Caenorhabditis elegans akt-1, Serine/threonine-protein kinase akt-1 [Q17941]

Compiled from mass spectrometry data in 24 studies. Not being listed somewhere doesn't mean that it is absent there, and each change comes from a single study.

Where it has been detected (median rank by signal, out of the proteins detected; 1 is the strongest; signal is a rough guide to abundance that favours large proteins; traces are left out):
  dauer larva; rank 690 of 3100 (1 study)
  embryo; rank 700 of 1900 (1 study)
  L4 larva; rank 2200 of 6000 (1 study)
  larva; rank 1700 of 3300 (1 study)
  whole body; rank 2200 of 5100 (5 studies, 1200 to 3600)
  whole animal; rank 2100 of 4700 (4 studies, 320 to 2300)
  whole organism; rank 2000 of 4500 (5 studies, 1300 to 2500)
  young adult; rank 2600 of 5200 (2 studies, 1800 to 3400)
  gravid adult; rank 2300 of 3400 (1 study)

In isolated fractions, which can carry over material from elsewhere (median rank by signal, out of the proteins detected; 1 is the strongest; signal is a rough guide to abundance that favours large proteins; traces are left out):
  whole-animal lysate, insoluble fraction; rank 420 of 2700 (1 study)
  whole-animal lysate, soluble fraction; rank 670 of 4000 (1 study)
  whole animal, insoluble fraction; rank 1100 of 3900 (1 study)

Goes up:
  single whole adult Caenorhabditis elegans worms; adult day 10 vs adult day 5: 1.6× (n=10)
  insoluble protein aggregates from Caenorhabditis elegans; day 6 vs day 0, wild type: 1.7× (n=3)
  whole adult C. elegans worms; day 15 vs day 1 of adulthood, wild type: 2.1× (n=4)
  whole adult Caenorhabditis elegans worms fed E. coli HT115; adult day 12 vs adult day 2, both control RNAi: 1.7× (n=5)

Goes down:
  whole daf-2(e1370) mutant Caenorhabditis elegans larvae; L3 larvae (exiting dauer) vs dauer larvae: 7.4× (n=3)

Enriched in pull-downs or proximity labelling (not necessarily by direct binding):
  immunoprecipitates from wild-type Caenorhabditis elegans at day 5 of adulthood; anti-Lys48-linked polyubiquitin IP vs anti-FLAG control IP: quantified only in K48 polyUb IP (n=3)
  TurboID proximity-labelling pull-downs from adult Caenorhabditis elegans; TurboID::NPP-14 pull-down vs TurboID::PIE-1 3'UTR control: 3.9× (n=3)